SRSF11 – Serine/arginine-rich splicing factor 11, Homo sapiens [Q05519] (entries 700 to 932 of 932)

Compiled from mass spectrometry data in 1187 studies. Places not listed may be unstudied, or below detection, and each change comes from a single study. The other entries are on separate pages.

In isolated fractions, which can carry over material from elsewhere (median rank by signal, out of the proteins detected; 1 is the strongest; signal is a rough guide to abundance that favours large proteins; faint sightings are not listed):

- HF-TERT fibroblasts, cell surface (Homo sapiens with human cytomegalovirus)	rank 340 of 1700 (1 study)
- fibroblasts, nucleus	rank 680 of 6600 (1 study)
- IMR-90 cells, soluble fraction	rank 710 of 7100 (1 study)
- HEK293T cells, gel filtration complex fractions	rank 330 of 1500 (1 study)
- HEK293 cells, nucleoplasm	rank 530 of 3700 (2 studies, 390 to 660)
- A549 cells, nucleus	rank 340 of 1500 (1 study)
- HEK293 cells, soluble fraction	rank 600 of 4300 (1 study)
- BLaER1 cells, chromatin	rank 680 of 4800 (1 study)
- REH cells, nucleus	rank 370 of 1400 (1 study)
- MDS-L cells, nucleus	rank 520 of 2400 (1 study)
- HCT116 cells, nucleus	rank 560 of 2700 (3 studies, 390 to 930)
- fetal cortex cerebroids, soluble ECM fraction	rank 580 of 2800 (1 study)
- Jurkat cells, nucleus	rank 490 of 1900 (1 study)
- SUP-B15 cells, cell surface	rank 600 of 2300 (1 study)
- HCT116 cells, cytoplasm	rank 740 of 3200 (1 study)
- EBV B lymphoblastoid cells, cell surface	rank 690 of 2700 (1 study)
- REH cells, cell surface	rank 640 of 2300 (1 study)
- RPMI 8226 cells, cell surface	rank 760 of 2900 (2 studies, 630 to 900)
- rhabdomyosarcoma cells, membranes	rank 970 of 4500 (1 study)
- RS4;11 cells, cell surface	rank 770 of 2600 (1 study)
- Jurkat cells, extracellular vesicles	rank 930 of 3600 (1 study)
- HEK293 cells, cytosol	rank 920 of 3500 (1 study)
- Huh7 cells, nucleus	rank 1000 of 4200 (1 study)
- NGP cells, plasma membrane	rank 1200 of 5500 (1 study)
- HEK293T cells, microsomes	rank 1300 of 6400 (1 study)
- HEK293 cells, chromatin	rank 1100 of 4500 (1 study)
- HEK293F cells, cytoplasm	rank 1400 of 5700 (1 study)
- MDA-MB-231 cells, membranes	rank 1300 of 4300 (1 study)
- K562 cells, NP-40-soluble fraction	rank 1600 of 5400 (1 study)
- foreskin fibroblasts, cytoplasm	rank 1800 of 5900 (1 study)

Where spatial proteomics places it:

- nucleus	U2OS cells, NCI-H1568 cells, NCI-H1975 cells, NCI-H2009 cells, NCI-H727 cells, liver, HEK293 cells, SGBS preadipocytes, CFBE41o- cells
- nucleosol	HCC827 cells, MCF7 cells, NCI-H322 cells

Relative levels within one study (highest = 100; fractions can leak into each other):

- HCC2157 cells 100, HCC1599 cells 75, HCC1937 cells 68, BT-549 cells 65, down to MDA-MB-453 cells 51
- embryoid bodies 100, induced pluripotent stem cells 90, foreskin fibroblasts 54
- induced pluripotent stem cells 100, HT-29 cells 90, RKO cells 52
- HEL92.1.7 cells 100, UT-7 cells 86, OCI-AML5 cells 82, SET-2 cells 81, down to HL-60 cells 44
- RPMI-7951 cells 100, A375 cells 70, SK-MEL-3 cells 63, G-361 cells 51, down to SK-MEL-1 cells 36
- KYSE-270 cells 100, COR-L24 cells 88, SU.86.86 cells 60, TT cells 22
- HEK293T cells 100, HCT116 cells 89, RPE1 cells 63, U2OS cells 58
- Jurkat cells 100, K562 cells 70, SK-MEL-147 cells 70, NCI-H1975 cells 45, down to NCI-H2030 cells 32
- H929 cells extracellular vesicles 100, U266 cells extracellular vesicles 9
- MIA PaCa-2 cells 100, PANC-1 cells 84, HPAC cells 83, Panc 10.05 cells 81, down to AsPC-1 cells 28
- PH5CM-LTb1 cells 100, PH5CH-LTm cells 87, Hep3B cells 64, Huh7 cells 61, down to HLF cells 40
- GIN8 cells 100, GIN28 cells 63, GIN31 cells 62, astrocytes 32
- fractions of neural stem cells: nucleus 100, whole 26, cytosol 16
- fractions of HEK293T cells: whole 100, microsomes 69, REEP5-positive ER membrane vesicles 24
- fractions of HEK293T cells: whole 100, SEC61b-positive ER membrane vesicles 59, microsomes 51
- fractions of MDA-MB-231 cells: small extracellular vesicles 100, blebbisomes 22

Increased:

- concentrated conditioned medium of human bone marrow-derived multipotent stromal cells cultured in serum-free medium | CHIR99021 vs untreated | 1.9-fold (n=4)
- crude chromatin fraction of human HEK293 cells | heat shock vs control | 1.5-fold (n=3)
- human FreeStyle 293-F (HEK293) suspension cells | AAV5 triple transfection (72 h) vs mock transfection | 1.6-fold (n=3)
- human HEK293T cells | abasic-modified miR-34a vs negative control siRNA | 1.5-fold (n=5)
- human HT-29 colorectal adenocarcinoma cells | 50 µM mitragynine (24 h) vs DMSO vehicle | 2.2-fold (n=5)
- human induced pluripotent stem cells 201B7 vs human dermal fibroblasts HDF1388 in culture | iPSC 201B7 vs parental dermal fibroblasts | 2-fold (n=3)
- infrarenal abdominal aorta tissue from human adults | aneurysm tissue without thrombus vs control aorta | 2.3-fold (n=5)
- small extracellular vesicles from the supernatant of human iPSC-derived astrocytes | JC polyomavirus infection (day 14) vs mock infection | 3.3-fold (n=4)
- small extracellular vesicles from the supernatant of human iPSC-derived astrocytes | JC polyomavirus infection (day 28) vs mock infection | 6.9-fold (n=4)
- human K562 leukemia cells | CDS2 knockout vs control sgRNA | 1.5-fold (n=4)
- liver tissue from patients with hepatocellular carcinoma | hepatocellular carcinoma tumor vs adjacent non-tumor tissue | 2.2-fold (n=124)
- liver tissue of hepatocellular carcinoma patients | hepatocellular carcinoma tumor vs matched adjacent non-tumor tissue | 2.9-fold (n=8)
- formalin-fixed paraffin-embedded liver tissue from patients with hepatocellular carcinoma | lymphocyte-rich hepatocellular carcinoma vs adjacent normal tissue | 1.8-fold (n=13)
- surgically resected lung tissue from lung adenocarcinoma patients | lung adenocarcinoma vs matched adjacent normal lung | 2.3-fold (n=22)
- early-stage non-small cell lung cancer tumours | large cell neuroendocrine carcinoma vs adenocarcinoma | 1.4-fold (n=10)
- serum-free culture medium of human MDA-MB-231 breast cancer cells | palbociclib (7 days) vs DMSO | 1.3-fold (n=3)
- WHO grade I meningioma tumour tissue from patients | formalin-fixed paraffin-embedded vs fresh frozen preservation | 1.8-fold (n=8)
- conditioned medium of immortalized Duchenne muscular dystrophy human myotubes | SETDB1 knockdown vs control siRNA, both with TGFb1 | quantified only in siSETDB1 + TGFb (n=3)
- human NCI-H2030 lung cancer cells | CDS2 knockout vs control sgRNA | 1.9-fold (n=4)
- formalin-fixed paraffin-embedded pancreas tissue from people | acinar cell carcinoma vs normal | 2-fold (n=9)
- formalin-fixed paraffin-embedded pancreas tissue from people | pancreatoblastoma vs normal | 2.7-fold (n=9)
- human PaTu-8902 pancreatic cancer cells | 5 uM brequinar (7 days) vs DMSO | 1.3-fold (n=3)
- human SK-MEL-2 melanoma cells | CDS2 knockout vs control sgRNA | 2.8-fold (n=4)
- formalin-fixed paraffin-embedded soft tissue sarcoma tumours from patients | synovial sarcoma vs undifferentiated pleomorphic sarcoma | 1.9-fold (n=8)
- culture supernatant of human U937 cells | TNF plus Smac mimetic plus IDN-6556 (3 h) vs untreated | 4.4-fold (n=4)

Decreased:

- angular gyrus of human brain, sarkosyl-insoluble fraction | Alzheimer's disease vs age-matched controls | 1.6-fold (n=44)
- cortical neurons differentiated from human induced pluripotent stem cells vs neural progenitor cells differentiated from human induced pluripotent stem cells | neurons vs neural progenitor cells | 1.6-fold (n=6)
- 10-week cortical organoids differentiated from human induced pluripotent stem cells vs human induced pluripotent stem cells (UCLiOO017-A-1 line) | cortical organoids (IDMA medium) vs undifferentiated iPSCs | 2.6-fold (n=3)
- 10-week cortical organoids differentiated from human induced pluripotent stem cells vs human induced pluripotent stem cells (UCLiOO017-A-1 line) | cortical organoids (BrainPhys medium) vs undifferentiated iPSCs | 2.9-fold (n=3)
- human HCT116 colorectal cancer cells | CSC-enriched spheroids in serum-free 3D culture vs adherent parental cells in serum-containing medium | 4.4-fold (n=3)
- AIFM1 complex size-exclusion fractions (100-200 kDa) of lysates from human HEK293T cells | AIFM1 knockout vs wild type | 2.3-fold (n=4)
- human HEK293T cells | cysteine-free medium vs complete medium (24 h) | 1.8-fold (n=4)
- human HEK293T cells | MG132 vs DMSO in complete medium | 1.7-fold (n=4)
- human HEK293T cells | MG132 vs DMSO in cysteine-free medium | 2.2-fold (n=4)
- human induced pluripotent stem cells undergoing hepatogenic differentiation | day 12 of hepatogenic differentiation vs day 0 undifferentiated | 1.7-fold (n=4)
- human induced pluripotent stem cells undergoing hepatogenic differentiation | day 12 of HC3X differentiation vs day 0 undifferentiated | 2.7-fold (n=4)
- human induced pluripotent stem cells undergoing hepatogenic differentiation | day 20 of HC3X differentiation vs day 0 undifferentiated | 2.5-fold (n=4)
- human HMC3 microglial cells | Torin2 (24 h) vs DMSO | 2-fold (n=3)
- secreted proteins in serum-free conditioned medium of human HS-5 bone marrow stromal cells | LYN knockout vs wild type | quantified only in LYN WT (n=3)
- human hTERT RPE-1 retinal pigment epithelial cells | ionizing radiation-induced senescence vs proliferating cells | 1.8-fold (n=4)
- human Huh7 hepatoma cells | MERS-CoV infection (24 h) vs mock | 2.1-fold (n=3)
- human Huh7 hepatoma cells | SARS-CoV infection (24 h) vs mock | 2.5-fold (n=3)
- human Huh7 hepatoma cells | SARS-CoV infection (48 h) vs mock | 1.9-fold (n=3)
- human IMR90 lung fibroblasts | replicative senescence vs proliferative cells | 1.6-fold (n=4)
- H9 human embryonic stem cells differentiating into induced neurons by NGN2 induction | day 1 vs day 0 of neuronal differentiation | 2.1-fold (n=2)
- H9 human embryonic stem cells differentiating into induced neurons by NGN2 induction | day 2 vs day 0 of neuronal differentiation | 2.2-fold (n=2)
- H9 human embryonic stem cells differentiating into induced neurons by NGN2 induction | day 4 vs day 0 of neuronal differentiation | 1.6-fold (n=2)
- H9 human embryonic stem cells differentiating into induced neurons by NGN2 induction | day 6 vs day 0 of neuronal differentiation | 1.3-fold (n=2); this study has 3 more such comparisons
- human iPSC-derived NGN2-induced glial-free excitatory neurons (igNeurons) differentiated from iPSCs | 9 days of differentiation vs undifferentiated iPSCs | 2-fold (n=3)
- human iPSC-derived NGN2-induced glial-free excitatory neurons (igNeurons) differentiated from iPSCs | day 40 neurons vs undifferentiated iPSCs | 7-fold (n=3)
- human iPSC-derived cells carrying doxycycline-inducible NGN2, cultured feeder-free | day 14 of neuronal induction vs undifferentiated iPSCs | 1.8-fold (n=3)
- human iPSC-derived cardiomyocytes | day 60 vs day 5 of maturation, cTnC D65A mutant | 5.5-fold (n=3)
- human induced pluripotent stem cells differentiated into keratinocytes in culture | day 17 of differentiation vs day 0 | 1.6-fold (n=5)
- human KOLF2.1J iPSCs differentiated into neurons in culture | day 14 of neuronal differentiation vs undifferentiated iPSCs | 1.8-fold (n=5)
- human KOLF2.1J iPSCs differentiated into neurons in culture | day 21 of neuronal differentiation vs undifferentiated iPSCs | 2-fold (n=5)
- human KOLF2.1J iPSCs differentiated into neurons in culture | day 28 of neuronal differentiation vs undifferentiated iPSCs | 1.9-fold (n=5)
- human Ff-I01 iPSCs differentiated into hepatocyte-like cells in 2D culture | day 13 of differentiation vs day 0 iPSCs | 1.6-fold (n=3)
- human Ff-I01 iPSCs differentiated into hepatocyte-like cells in 2D culture | day 21 of differentiation vs day 0 iPSCs | 1.8-fold (n=3)
- human jejunal enteroids derived from adult stem cells | apical-out suspension culture vs Matrigel culture, both in differentiation medium for 6 days | 1.7-fold (n=4)
- fresh-frozen tumour tissue from patients with liver or bile duct cancers | hepatocellular carcinoma vs intrahepatic cholangiocarcinoma on normal liver | 5-fold (n=6)
- human MCF-7 breast cancer cells | 3T3-L1A-derived extracellular vesicles (2 µg/ml, 48 h) vs untreated | 1.5-fold (n=9)
- human MDA-MB-231 breast cancer cells | palbociclib (7 days) vs DMSO, in serum-containing medium | 1.7-fold (n=2)
- human MDA-MB-231 breast cancer cells | palbociclib (7 days) vs DMSO, serum-free medium for the last 24 h | 1.5-fold (n=3)
- primary human myotubes differentiated in culture from skeletal muscle myoblasts in serum-free medium | IGF1 supplementation vs none, day 9 of differentiation | 2.3-fold (n=4)
- primary human myotubes differentiated in culture from skeletal muscle myoblasts in serum-free medium | IGF1 supplementation vs none, day 10 of differentiation | 2.1-fold (n=4)
- primary human myotubes differentiated in culture from skeletal muscle myoblasts in serum-free medium | day 10 vs day 1 of differentiation, with IGF1 | 1.7-fold (n=4)
- human OVCAR3 ovarian cancer cells | wheldone (1 µM, 24 h) vs DMSO | 1.5-fold (n=3)
- human PC3 prostate cancer cells vs human RWPE-1 benign prostate epithelial cells | PC3 prostate cancer cells vs benign RWPE-1 cells, both in MEM | 1.6-fold (n=3)
- human ReNcell neural stem cells differentiated into neurons | day 8 vs day 0 of neuronal induction, 2D culture | 1.3-fold (n=2)
- human ReNcell neural stem cells differentiated into neurons | day 18 vs day 0 of neuronal induction, 2D culture | 1.5-fold (n=2)
- human ReNcell neural stem cells differentiated into neurons | day 8 vs day 0 of neuronal induction, 3D culture | 1.4-fold (n=2)
- human ReNcell neural stem cells differentiated into neurons | day 18 vs day 0 of neuronal induction, 3D culture | 1.5-fold (n=2)
- human SH-SY5Y neuroblastoma cells | retinoic acid in 10% FBS for 6 days vs undifferentiated | 1.5-fold (n=3)
- in vitro stimulated primary human T cells | chronic vs acute stimulation at day 8 | 2-fold (n=3)
- human WI-38 fibroblast cells | aging vs control | 1.9-fold

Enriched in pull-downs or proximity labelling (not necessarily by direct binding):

- RNA pull-downs from nuclear extract of human cultured cells | modified AMANZI A RNA pull-down vs sense control RNA pull-down | 34-fold (n=3)
- RNA pull-downs from nuclear extract of human cultured cells | unmodified AMANZI A RNA pull-down vs sense control RNA pull-down | 32-fold (n=3)
- RNA pull-downs from nuclear extract of human cultured cells | AMANZI G RNA pull-down vs sense control RNA pull-down | 28-fold (n=3)
- streptavidin pull-downs of biotinylated proteins from fixed human cultured cells | XIST RNA FISH+ labeling vs control | 2.3-fold (n=3)
- streptavidin pull-downs of BioID-labelled proteins from human Flp-In T-REx 293 cells | UXT BioID vs EGFP BioID, with FBS | 2.2-fold (n=3)
- streptavidin pull-downs of BioID-labelled proteins from human Flp-In T-REx 293 cells | UXT BioID vs EGFP BioID, starvation | 3-fold (n=3)
- tagged-bait pull-downs from human Flp-In T-REx 293 cells | ADAR1 p150 wild-type bait vs GFP control bait, no interferon | 5.8-fold (n=2)
- BioID proximity-labeling pull-downs from human Flp-In T-REx 293 cells | BirA-ADAR1 p110 EAA mutant vs BirA-GFP, untreated | quantified only in p110 EAA untreated (n=3)
- BioID proximity-labeling pull-downs from human Flp-In T-REx 293 cells | BirA-ADAR1 p110 EAA mutant vs BirA-GFP, both interferon alpha 2a treated | quantified only in p110 EAA IFN (n=3)
- biotinylated RNA oligonucleotide pull-downs from nuclear extract of human HEK293 cells | PTBP1 decoy oligonucleotide pull-down vs scrambled oligonucleotide pull-down | 5.5-fold (n=3)
- Strep-tag pull-downs from human HEK293 cells | One-STrEP-LGP2 pull-down vs One-STrEP-Cherry pull-down | quantified only in LGP2 bait (n=3)
- streptavidin pull-downs of biotinylated proteins from human HEK293 cells expressing BioID2 fusions | nsp1-BioID2 pull-down vs BioID2-HA control pull-down | quantified only in nsp1-BioID2 (n=2)
- streptavidin pull-downs of biotinylated proteins from human HEK293 Flp-In T-REx cells expressing FLAG-TurboID constructs | full-length RNPS1-TurboID vs NLS-TurboID control | 8-fold (n=4)
- streptavidin pull-downs of biotinylated proteins from human HEK293 Flp-In T-REx cells expressing FLAG-TurboID constructs | RNPS1 C-terminal deletion-TurboID vs NLS-TurboID control | 3.6-fold (n=4)
- streptavidin pull-downs of biotinylated proteins from human HEK293 Flp-In T-REx cells expressing Myc-UltraID constructs | full-length RNPS1-UltraID vs NLS-UltraID control | quantified only in RNPS1 full-length (n=4)
- streptavidin pull-downs from human HEK293 cells | BirA*Flag-tLT330 pull-down vs BirA*Flag alone | 4.6-fold (n=3)
- pull-downs with recombinant AMP-Rlig1 from lysates of human HEK293 Rlig1-knockout cells vs pull-downs with beads alone from lysates of human HEK293 Rlig1-knockout cells | AMP-Rlig1 pull-down vs bead control, menadione-treated cells | 6.2-fold (n=3)
- anti-GFP pull-downs from human HEK293T cells transiently expressing GFP-fusion proteins | GFP-TRIB2 pull-down vs GFP alone | 5.3-fold (n=3)
- streptavidin pull-downs from human HEK293T cells expressing TurboID, treated with biotin | TurboID-FOXQ1 pull-down vs TurboID alone | 4.3-fold (n=4)
- streptavidin pull-downs from human HEK293T (Flp-In T-REx 293) cells with tetracycline-induced expression of the biotin ligase BirA*, grown with biotin | PSMA4-BirA* pull-down vs BirA* alone | 3.5-fold (n=4)
- streptavidin pull-downs of biotinylated proteins from live human HEK293T cells expressing APEX2 constructs | APEX2-lamin A fusion vs free APEX2 | 2.3-fold (n=4)
- GFP-Trap pull-downs from human hTERT-RPE1 cells stably expressing GFP-WDFY2 vs GFP-Trap pull-downs from human hTERT-RPE1 cells stably expressing GFP | GFP-WDFY2 pull-down vs GFP alone | quantified only in GFP-WDFY2 (n=3)
- streptavidin bead pull-downs from lysate of human INA-6 myeloma cells | probe BG135 pull-down vs control beads | 160-fold (n=3)
- streptavidin bead pull-downs from lysate of human INA-6 myeloma cells | probe BG137 pull-down vs control beads | 12-fold (n=3)
- RIME pull-downs from human MCF7 cells | anti-ER pull-down vs rabbit IgG, both Nutlin-treated | 2.4-fold (n=4)
- anti-GFP pull-downs from human MDA-MB-231 cells expressing SRSF7-GFP vs anti-GFP pull-downs from human MDA-MB-231 cells expressing GFP | SRSF7-GFP pull-down vs GFP alone, both with DMSO-free untreated cells | 3.1-fold (n=4)
- streptavidin pull-downs of biotinylated proteins from human MRC-5/hTERT lung fibroblasts expressing TurboID fusions | IRF9-TurboID vs TurboID-GFP, both with IFN-α2 for 120 min | 8.3-fold (n=3)
- RIME pull-downs from human OCI-Ly7 lymphoma cells | anti-PCGF6 pull-down vs rabbit IgG, DMSO-treated cells | 2.1-fold (n=4)
- immunoprecipitates from oocyte-like cells differentiated from human H9 embryonic stem cells with BMP4 and BOLL overexpression | anti-BOLL pull-down vs IgG control pull-down | 4-fold (n=2)
- streptavidin pull-downs of biotinylated proteins from human RPE1 cells stably expressing mCherry-p62 | miniTurbo-mCherry-p62 proximity labelling vs mCherry-p62 without miniTurbo | 2.7-fold (n=4)
- RNA pull-downs from human SKOV3 ovarian cancer cell lysate | CDIPTOSP RNA pull-down vs control pull-down | 3.5-fold (n=2)
- nucleic acid affinity pull-downs from lysates of human THP-1 cells | poly(I:C) vs poly(C) | 3.2-fold (n=4)
- pull-downs from nuclear and chromatin lysates of human THP-1 cells | CDK11 pull-down vs rabbit IgG, DMSO-treated cells | 3.8-fold (n=3)
- pull-downs from nuclear and chromatin lysates of human THP-1 cells | CDK11 pull-down vs rabbit IgG, OTS964-treated cells | 2.7-fold (n=3)
- anti-GFP nanobody pull-downs from nuclear extracts of human U2OS cells | YFP-PML pull-down vs wild-type control pull-down, both untreated | 2.6-fold (n=4)
- RIME chromatin pull-downs from human VCaP cells | SUMO2/3 pull-down vs IgG control pull-down, vehicle-treated | 14-fold (n=3)

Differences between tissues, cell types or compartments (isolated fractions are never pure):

- Homo sapiens CD4+ T cells | membrane/organelle fraction vs cytosol, resting cells | 2.3-fold higher (n=3)
- Homo sapiens cultured cells | nucleus vs cytoplasm in mock-infected cells | 5.8-fold higher (n=4)
- Homo sapiens | embryonic stem cells vs foreskin fibroblasts | 2.2-fold higher (n=3)
- laser-capture microdissected formalin-fixed lung tissue from humans | epithelium overlying fibroblastic foci vs IPF alveoli | 7.5-fold lower (n=11)
- laser-capture microdissected formalin-fixed lung tissue from humans | fibroblastic foci vs IPF alveoli | 19-fold lower (n=12)
- Homo sapiens | fibroblasts vs iPSCs | 1.7-fold lower (n=3)
- Homo sapiens | foreskin fibroblasts vs H9 embryonic stem cells | 1.5-fold lower (n=3)
- Homo sapiens foreskin fibroblasts | nuclear vs cytoplasmic fraction, mock-infected | 3.6-fold lower (n=3)
- Homo sapiens HEK293F cells | nuclear fraction vs cytoplasmic fraction | 6.5-fold higher (n=4)
- human HEK293T cells expressing cleavable epitope-tagged REEP5 | microsomes vs cell lysate | 1.5-fold lower (n=3)
- human HEK293T cells expressing cleavable epitope-tagged SEC61b | microsomes vs cell lysate | 2-fold lower (n=3)
- Homo sapiens | HLE cells vs PH5CH hepatocytes | 1.5-fold lower (n=3)
- Homo sapiens iPSC-derived cortical neurons | neurites vs somata, wild-type ZNF804A | 3-fold lower (n=5)
- sorted cells of the IDH1-mutant astrocytoma-derived line LGG275 after growth factor withdrawal | CD44-negative GLAST-negative oligodendrocyte-like cells vs CD44-positive GLAST-positive astrocyte-like cells | 2-fold higher (n=3)
- Homo sapiens | MCF-7 vs HEK293 cells | 1.6-fold lower (n=3)
- human neural stem cells | nucleus vs whole cell input | 3.7-fold higher (n=4)
- human neural stem cells | nucleus vs cytosol | 5.8-fold higher (n=4)
- Homo sapiens | ductal organoids vs exocrine tissue | 4-fold higher (n=2)
- Homo sapiens | stroma vs tumor epithelium | 2.7-fold lower (n=15)
- Homo sapiens | RKO cells vs iPSCs | 1.9-fold lower (n=3)
- formalin-fixed paraffin-embedded mid-gestation human fetal brain tissue (14-16 gestational weeks) | spinal cord vs cerebral cortex | quantified only in cortex (n=6)

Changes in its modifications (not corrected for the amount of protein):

- K416 acetylation (Q05519): human HAP1 cells | MS-275 (3 µM, 6 h) vs untreated | 1.3-fold lower (n=3)
- S207 phosphorylation (Q05519): human BL-2 Burkitt lymphoma cells | 30 min anti-IgM stimulation vs unstimulated, both with DMSO solvent | 1.8-fold higher (n=2)
- S207 phosphorylation (Q05519): human cardiac myocytes (HCM) in culture | 10% serum (10 min) vs untreated | 2.5-fold higher (n=4)
- S207 phosphorylation (Q05519): human HCT116 cells | Salmonella infection (30 min) vs uninfected | 2.2-fold higher (n=3)
- S207 phosphorylation (Q05519): human HCT116 cells | Salmonella infection for 2 h vs 30 min | 1.7-fold lower (n=3)
- S207 phosphorylation (Q05519): human Jurkat T cells | activation for 15 min vs unstimulated | 1.9-fold higher (n=3)
- S207 phosphorylation (Q05519): human MCF-7 breast cancer cells | FGF4 (1 h) vs untreated | 2.8-fold higher (n=3)
- S207 phosphorylation (Q05519): human MIA PaCa-2 cells | 10% serum (10 min) vs untreated | 1.5-fold higher (n=4)
- S207 phosphorylation (Q05519): human MM.1S multiple myeloma cells | z-VAD-FMK added to carfilzomib vs carfilzomib alone | 1.8-fold higher (n=3)
- S207 phosphorylation (Q05519): human retinal pigment epithelial cells | USP7 inhibitor (2 h) vs untreated | 1.5-fold higher (n=3)
- S207 phosphorylation (Q05519): human retinal pigment epithelial cells | USP7 inhibitor (4 h) vs untreated | 1.5-fold higher (n=2)
- S207 phosphorylation (Q05519): human skin-derived mast cells cultured from skin | SCF (8 min) vs untreated | 2.5-fold higher (n=3)
- S207 phosphorylation (Q05519): human skin-derived mast cells cultured from skin | SCF (30 min) vs untreated | 3.2-fold higher (n=3)
- S207 phosphorylation (Q05519): human skin-derived mast cells cultured from foreskin tissue | SCF (8 min) vs untreated | 2.5-fold higher (n=3)
- S207 phosphorylation (Q05519): human skin-derived mast cells cultured from foreskin tissue | SCF (30 min) vs untreated | 3.2-fold higher (n=3)
- S207 phosphorylation (Q05519): CMAS knockout THP-1 macrophages stimulated with LPS | lipid-tethered Siglec-9 glycopolypeptide vs vehicle, both with LPS for 5 min | 1.4-fold higher (n=3)
- S209 phosphorylation (Q05519): human cardiac myocytes (HCM) in culture | 10% serum (10 min) vs untreated | 2.6-fold higher (n=4)
- S263 phosphorylation (Q05519): human PANC-1 pancreatic carcinoma cells | vvDD-IL2 vaccinia virus infection vs mock | 1.6-fold higher (n=4)
- S366 phosphorylation (Q05519): human retinal pigment epithelial cells | okadaic acid vs untreated | 1.4-fold lower (n=3)
- S366 and/or S368 and/or S370 phosphorylation (Q05519): human coronary artery endothelial cells in culture | VEGFA (15 min) vs untreated | quantified only in VEGFA 15 min (n=4)
- S366 and/or S368 and/or S370 phosphorylation (Q05519): human HMEC-1 microvascular endothelial cells | calcium ionophore-derived EVs (30 min) vs PBS | 2.6-fold lower (n=3)
- S368 and/or S370 phosphorylation (Q05519): human 59M ovarian cancer cells | CT45 siRNA vs control siRNA, carboplatin | 3.1-fold lower (n=4)
- S368 and/or S370 phosphorylation (Q05519): human MM.1S multiple myeloma cells | z-VAD-FMK added to carfilzomib vs carfilzomib alone | 6-fold lower (n=3)
- S368 and/or S370 phosphorylation (Q05519): human retinal pigment epithelial cells | okadaic acid vs untreated | 1.4-fold lower (n=3)
- S412 phosphorylation (Q05519): human PANC-1 pancreatic carcinoma cells | vvDD-IL2 vaccinia virus infection vs mock | 1.4-fold higher (n=4)
- S412 phosphorylation (Q05519): human retinal pigment epithelial cells | USP7 inhibitor (4 h) vs untreated | 1.3-fold lower (n=2)
- S414 phosphorylation (Q05519): human Jurkat T cells | activation for 6 h vs unstimulated | 2.3-fold lower (n=3)
- S414 phosphorylation (Q05519): human retinal pigment epithelial cells | okadaic acid vs untreated | 1.3-fold lower (n=3)
- S434 phosphorylation (Q05519): human 59M ovarian cancer cells | CT45 siRNA vs control siRNA, untreated | 1.8-fold lower (n=4)
- S434 phosphorylation (Q05519): human cardiac organoids derived from pluripotent stem cells in culture | mavacamten vs DMSO control | quantified only in Mavacamten (n=4)
- S434 phosphorylation (Q05519): human Jurkat T cells | activation for 6 h vs unstimulated | 2.1-fold lower (n=3)
- S434 phosphorylation (Q05519): human retinal pigment epithelial cells | okadaic acid vs untreated | 1.5-fold lower (n=3)
- S434 phosphorylation (Q05519): differentiated human SGBS adipocytes at day 12 | 2 µM rosiglitazone vs solvent control | 2-fold higher (n=4)
- S434 phosphorylation (Q05519): differentiated human SGBS adipocytes at day 12 vs human SGBS preadipocytes | differentiated adipocytes (solvent) vs preadipocytes | 5.1-fold lower (n=4)
- S434 phosphorylation (Q05519): human T24 bladder cancer cells | hypoxia and glucose deprivation vs normoxia and glucose-replete | 2.6-fold higher (n=3)
- S449 phosphorylation (Q05519): human 59M ovarian cancer cells | CT45 siRNA vs control siRNA, carboplatin | 2.1-fold lower (n=4)
- S449 phosphorylation (Q05519): human OVCAR5 ovarian cancer cells | cisplatin for 24 h vs untreated, V5-CT45 cells | 2.4-fold lower (n=4)
- S449 phosphorylation (Q05519): human retinal pigment epithelial cells | okadaic acid vs untreated | 1.5-fold lower (n=3)
- S449 phosphorylation (Q05519): human skin-derived mast cells cultured from skin | SCF (30 min) vs untreated | 1.9-fold lower (n=3)
- S449 phosphorylation (Q05519): human skin-derived mast cells cultured from foreskin tissue | SCF (30 min) vs untreated | 1.9-fold lower (n=3)
- S456 phosphorylation (Q05519): human HMEC-1 microvascular endothelial cells | calcium ionophore-derived EVs (30 min) vs PBS | 2.4-fold lower (n=3)
- S456 phosphorylation (Q05519): human Jurkat T cells | activation for 6 h vs unstimulated | 4-fold higher (n=3)
- S456 phosphorylation (Q05519): human PANC-1 pancreatic carcinoma cells | vvDD-IL2 vaccinia virus infection vs mock | 1.3-fold higher (n=4)
- S456 phosphorylation (Q05519): human retinal pigment epithelial cells | USP7 inhibitor (2 h) vs untreated | 3.1-fold lower (n=3)
- S456 phosphorylation (Q05519): human retinal pigment epithelial cells | USP7 inhibitor (4 h) vs untreated | 5-fold lower (n=2)
- S456 phosphorylation (Q05519): differentiated human SGBS adipocytes at day 12 | 2 µM rosiglitazone vs solvent control | 2.5-fold lower (n=4)
- S456 phosphorylation (Q05519): differentiated human SGBS adipocytes at day 12 vs human SGBS preadipocytes | differentiated adipocytes (solvent) vs preadipocytes | 1.6-fold higher (n=4)
- S464 phosphorylation (Q05519): human retinal pigment epithelial cells | okadaic acid vs untreated | 1.5-fold higher (n=3)
- S483 phosphorylation (Q05519): differentiated human SGBS adipocytes at day 12 vs human SGBS preadipocytes | differentiated adipocytes (solvent) vs preadipocytes | 4.8-fold lower (n=4)
- T325 phosphorylation (Q05519): human MM.1S multiple myeloma cells | z-VAD-FMK added to carfilzomib vs carfilzomib alone | 1.9-fold lower (n=3)
- T325 phosphorylation (Q05519): differentiated human SGBS adipocytes at day 12 vs human SGBS preadipocytes | differentiated adipocytes (solvent) vs preadipocytes | quantified only in preadipocytes (n=4)
- T447 phosphorylation (Q05519): human retinal pigment epithelial cells | okadaic acid vs untreated | 1.4-fold lower (n=3)
- Y432 phosphorylation (Q05519): human MIA PaCa-2 pancreatic cancer cells | MRTX1257 (24 h) vs DMSO | 1.6-fold higher (n=4)